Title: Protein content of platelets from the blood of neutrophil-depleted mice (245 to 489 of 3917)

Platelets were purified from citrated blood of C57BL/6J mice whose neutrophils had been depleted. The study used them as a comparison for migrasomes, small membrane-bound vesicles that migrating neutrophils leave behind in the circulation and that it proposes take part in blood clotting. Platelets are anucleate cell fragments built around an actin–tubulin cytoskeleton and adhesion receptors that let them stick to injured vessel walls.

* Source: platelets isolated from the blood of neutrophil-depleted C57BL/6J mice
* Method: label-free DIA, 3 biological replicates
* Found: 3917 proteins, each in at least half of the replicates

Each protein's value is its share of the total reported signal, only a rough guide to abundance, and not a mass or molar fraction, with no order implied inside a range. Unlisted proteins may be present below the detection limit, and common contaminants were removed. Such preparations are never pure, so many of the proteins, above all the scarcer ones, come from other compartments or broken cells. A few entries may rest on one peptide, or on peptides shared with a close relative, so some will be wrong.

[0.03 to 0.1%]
gene,annotated_in
Acad11,peroxisome and mitochondrion
Acadl,mitochondrion
Acadm,mitochondrion
Acat1,mitochondrion
Ache,synapse and secreted
Aco2,mitochondrion
Actn4,nucleus and cytoplasm
Add3,cytoplasm and cytoskeleton
Ag2,cytoplasm
Ahcy,cytoplasm and melanosome
Ahsa1,cytoplasm and cytosol
Ak2,mitochondrion
Aldh1b1,mitochondrion
Aldh9a1,cytoplasm and cytosol
Alox12e,cytoplasm
Ank3,cytoplasm and cytoskeleton
Anxa11,cytoplasm and melanosome
Ap2s1,cell membrane and membrane
Apeh,cytoplasm
Apoa2,secreted
Apoa4,secreted
Apoe,secreted and extracellular space
Arf4,Golgi and membrane
Atp2a1,endoplasmic reticulum and sarcoplasmic reticulum membrane
Atp2a2,endoplasmic reticulum and sarcoplasmic reticulum membrane
Atp5f1c,mitochondrion
Atp5pf,mitochondrion
Atp5po,mitochondrion
Atp6v1a,cytoplasm and cytosol
Atp8a1,cytoplasmic vesicle and secretory vesicle
Bltp3b,cytoplasm and cytosol
Blvra,cytoplasm and cytosol
Blvrb,cytoplasm
Camta1,nucleus and cytoplasm
Capns1,cytoplasm and cell membrane
Cat,peroxisome
Cct4,cytoplasm and melanosome
Cct6a,cytoplasm
Cct7,cytoplasm
Cct8,cytoplasm and cytoskeleton
Cd93,cell membrane
Cep131,cytoplasm and cytoskeleton
Ces1d,endoplasmic reticulum and cytoplasm
Clec1b,membrane
Cmpk1,nucleus and cytoplasm
Coro1c,cell membrane and cell projection
Cox4i1,mitochondrion
Cox7a2,mitochondrion
Cpne1,nucleus and cytoplasm
Cpne3,nucleus and cytoplasm
Creg1,secreted
Crip1,
Cs,mitochondrion
Cttn,cytoplasm and cytoskeleton
Cyb5a,endoplasmic reticulum and microsome membrane
Cyfip1,cytoplasm and perinuclear region
Dctn2,cytoplasm and cytoskeleton
Dlat,mitochondrion
Dnajb4,cytoplasm and cell membrane
Dnm1l,cytoplasm and cytosol
Dnm2,cytoplasm and cytoskeleton
Dpysl2,cytoplasm and cytosol
Dync1h1,cytoplasm and cytoskeleton
Ecm1,secreted and extracellular space
Eif2s1,cytoplasm and stress granule
Eif5a,cytoplasm and nucleus
Elob,nucleus
Emilin1,secreted and extracellular space
Erbin,cell junction and hemidesmosome
Erp44,endoplasmic reticulum
Etfa,mitochondrion
Etfb,mitochondrion
Fbl,nucleus and nucleolus
Fcer1g,cell membrane
Fh,mitochondrion and cytoplasm
Fyb1,cytoplasm and nucleus
G6pdx,cytoplasm and cytosol
Galk1,
Galnt2,Golgi and secreted
Gc,secreted
Gda,
Glod4,mitochondrion
Gnaz,membrane
Got2,mitochondrion and cell membrane
Gpd2,mitochondrion
Grb2,nucleus and cytoplasm
Gsr,mitochondrion and cytoplasm
Hadhb,mitochondrion and endoplasmic reticulum
Hp,secreted
Hpse,lysosome and secreted
Hspa4,cytoplasm
Idh2,mitochondrion
Idh3a,mitochondrion
Impdh1,cytoplasm and nucleus
Itgb1,cell membrane and cell projection
Kif2a,cytoplasm and cytoskeleton
Kif5b,cytoplasm and cytoskeleton
Kng1,secreted and extracellular space
Lgals3bp,secreted and extracellular space
Lims1,cell junction and focal adhesion
Litaf,cytoplasm and nucleus
Lman2,Golgi
Lrrc59,microsome membrane and endoplasmic reticulum
Lyn,cell membrane and nucleus
M6pr,lysosome
Mapk1,cytoplasm and cytoskeleton
Mcu,mitochondrion
Mink1,cytoplasm and postsynaptic density
Mlec,endoplasmic reticulum
Mthfd1l,mitochondrion
Myh10,cell projection and lamellipodium
Mylk,cytoplasm and cell projection
Nlrx1,mitochondrion
Nme1,cytoplasm and nucleus
Nras,cell membrane and Golgi
Ogdh,mitochondrion and nucleus
Ostf1,cytoplasm
Pa2g4,cytoplasm and nucleus
Pacsin2,cytoplasm and cytoskeleton
Pafah1b1,cytoplasm and cytoskeleton
Pcbp2,nucleus and cytoplasm
Pdcd10,cytoplasm and Golgi
Pdcd6ip,cytoplasm and cytosol
Pde5a,
Pdha1,mitochondrion
Pdia6,endoplasmic reticulum and cell membrane
Pdlim7,cytoplasm and cytoskeleton
Pebp1,cytoplasm
Pgd,cytoplasm
Pgrmc1,microsome membrane and endoplasmic reticulum
Pgrmc2,membrane and nucleus
Plg,secreted
Ppp1r12a,cytoplasm and cytoskeleton
Ppp2ca,cytoplasm and nucleus
Ppp2r1a,cytoplasm and nucleus
Praf2,endosome membrane
Prdm16,nucleus and cytoplasm
Prdx3,mitochondrion and cytoplasm
Prkaca,cytoplasm and cell membrane
Prkar2b,cytoplasm and cell membrane
Psma1,cytoplasm and nucleus
Psma3,cytoplasm and nucleus
Psma4,cytoplasm and nucleus
Psma6,cytoplasm and nucleus
Psmb2,cytoplasm and nucleus
Psmb4,cytoplasm and nucleus
Psmg2,nucleus
Ptpn11,cytoplasm
Ptprj,cell membrane and cell projection
Q3U7U4,membrane
Q91V76,nucleus and cytoplasm
Qdpr,
Qsox1,Golgi and secreted
Rab10,cytoplasmic vesicle membrane and Golgi
Rab14,recycling endosome and early endosome membrane
Rab32,mitochondrion and cytoplasmic vesicle
Rack1,cell membrane and cytoplasm
Ranbp1,
Rap2a,midbody and cell projection
Rasa3,
Rhoa,cell membrane and cytoplasm
Rhog,cell membrane
Rpn1,endoplasmic reticulum
Rps12,nucleus and nucleolus
Rsu1,
Rtn3,endoplasmic reticulum and Golgi
Saa2,secreted
Sec22b,endoplasmic reticulum and Golgi
Selp,cell membrane
Septin11,cytoplasm and cytoskeleton
Septin7,cytoplasm and chromosome
Septin9,cytoplasm and cytoskeleton
Serpina1b,secreted
Slamf1,cell membrane
Slc5a10,apical cell membrane
Slpi,secreted
Snap47,endomembrane system and cytoplasm
Snx3,early endosome and cytoplasmic vesicle
Sort1,Golgi and endosome membrane
Spcs2,endoplasmic reticulum
Src,cell membrane and mitochondrion
Srgn,cytoplasmic granule and cytolytic granule
Sri,cytoplasm and sarcoplasmic reticulum membrane
Ssr1,endoplasmic reticulum
Stt3b,endoplasmic reticulum
Stxbp2,
Surf4,endoplasmic reticulum and Golgi
Syk,cell membrane and cytoplasm
Sytl4,membrane and cytoplasmic vesicle
Taldo1,nucleus and cytoplasm
Taok3,cytoplasm and cell membrane
Tcp1,cytoplasm and cytosol
Tgfb1,secreted and extracellular space
Tmco1,endoplasmic reticulum and Golgi
Tmed9,endoplasmic reticulum and Golgi
Tmsb10,cytoplasm and cytoskeleton
Tmsb4x,cytoplasm and cytoskeleton
Tollip,cytoplasm and endosome
Tspan9,membrane
Ttr,secreted
Tuba1c,cytoplasm and cytoskeleton
Twf2,cytoplasm and cytoskeleton
Uba1,cytoplasm and mitochondrion
Ubash3b,cytoplasm and nucleus
Ube2v1/Ube2v2,nucleus
Uqcrb,mitochondrion
Vamp8,lysosome and late endosome membrane
Vldlr,membrane and clathrin-coated pit
Vps35,cytoplasm and membrane
Wasf2,cytoplasm and cytoskeleton
Ywhaq,cytoplasm

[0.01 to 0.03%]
symbol,annotated_in
Adgrg1,cell membrane and secreted
Aldh1l1,cytoplasm and cytosol
Ap2b1,cell membrane and membrane
Arhgdia,cytoplasm
Arl8a,late endosome membrane and lysosome
Arpc2,cytoplasm and cytoskeleton
Atp5mf,mitochondrion
Bsg,cell membrane and photoreceptor inner segment
Cox5a,mitochondrion
F11r,cell junction and tight junction
Ftl1,cytoplasm and cytoplasmic vesicle
Ganab,endoplasmic reticulum and Golgi
Gars1,cytoplasm and mitochondrion
Gng11,cell membrane
Hadh,mitochondrion and nucleus
Hadha,mitochondrion
Has1,membrane
Hsd17b10,mitochondrion
Ier3ip1,endoplasmic reticulum
Iqgap1,cell membrane and nucleus
Mbnl1,nucleus and cytoplasm
Mdh1,cytoplasm and cytosol
Ostc,endoplasmic reticulum and membrane
Phb1,mitochondrion and nucleus
Phb2,mitochondrion and cytoplasm
Plcg2,membrane raft
Purb,nucleus
Rab1a,Golgi and endoplasmic reticulum
Serpina1e,secreted
Stxbp3,cytoplasm and cytosol
Tmed10,endoplasmic reticulum and Golgi
Tufm,mitochondrion
Txnl1,cytoplasm and nucleus
Wipf1,cytoplasmic vesicle and cytoplasm